# Large ribosomal subunit protein uL3 (RPL3) in Bos taurus

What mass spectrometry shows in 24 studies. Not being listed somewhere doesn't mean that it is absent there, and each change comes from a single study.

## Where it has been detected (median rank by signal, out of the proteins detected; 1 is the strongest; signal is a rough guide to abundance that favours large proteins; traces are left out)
* granulosa cells — rank 130 of 4100 (1 study)
* MDBK cells — rank 120 of 3100 (1 study)
* myoblasts — rank 150 of 4800 (1 study)
* MDBK cells (Bos taurus with Caprine alphaherpesvirus 1) — rank 130 of 3100 (1 study)
* rumen epithelium — rank 210 of 3000 (1 study)
* blastocyst — rank 180 of 2200 (2 studies, 160 to 200)
* anterior pituitary — rank 270 of 3800 (1 study)
* endometrial epithelial cells — rank 190 of 1700 (1 study)
* submandibular gland — rank 310 of 3100 (1 study)
* kidney — rank 760 of 5200 (1 study)
* oocytes — rank 290 of 560 (1 study)
* testis — rank 880 of 4400 (1 study)
* 4-6 cell embryo — rank 590 of 1600 (1 study)
* arcuate nucleus — rank 1000 of 4300 (1 study)
* 8-12 cell embryo — rank 750 of 1600 (1 study)
* milk somatic cells — rank 740 of 1500 (1 study)
* embryo — rank 790 of 1700 (1 study)
* corpus luteum — rank 820 of 1700 (1 study)
* cerebral cortex — rank 700 of 1200 (1 study)
* sperm — rank 1600 of 2500 (1 study)

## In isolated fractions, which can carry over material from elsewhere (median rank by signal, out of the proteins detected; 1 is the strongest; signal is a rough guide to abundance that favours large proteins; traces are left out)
* uterine fluid, extracellular vesicles — rank 150 of 2100 (1 study)
* BL20 cells, extracellular vesicles (Bos taurus with Theileria annulata) — rank 190 of 810 (1 study)
* liver, membranes — rank 260 of 1000 (1 study)
* ovarian cortex, decellularized extracellular matrix — rank 460 of 1900 (1 study)
* rod outer segments, membranes — rank 720 of 2900 (1 study)
* oviduct, decellularized extracellular matrix — rank 700 of 2500 (1 study)

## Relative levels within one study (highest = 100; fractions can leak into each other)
* blastocyst 100, 4-6 cell embryo 28, 8-12 cell embryo 19

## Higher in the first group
* blastocyst vs 8-12 cell stage — pools of 4 in vivo-developed embryos from Holstein donor cows — 4.2-fold (n=4)

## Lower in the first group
* estrous cycle day 8-12 vs day 5-7 — corpus luteum of German Fleckvieh dairy cows — 2.8-fold (n=8)
* conventional differentiation medium vs undifferentiated myoblasts in myoblast medium — primary bovine myoblast lines derived from skeletal muscle and expanded in culture — 1.7-fold (n=2)

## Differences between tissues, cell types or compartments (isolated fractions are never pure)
* outer cortex region 1 vs outer cortex region 2 — insoluble fraction of lens cortex fiber cells from bovine lenses — 2.5-fold higher (n=4)
* outer cortex region 1 vs outer cortex region 2 — soluble fraction of lens cortex fiber cells from bovine lenses — 4.9-fold higher (n=4)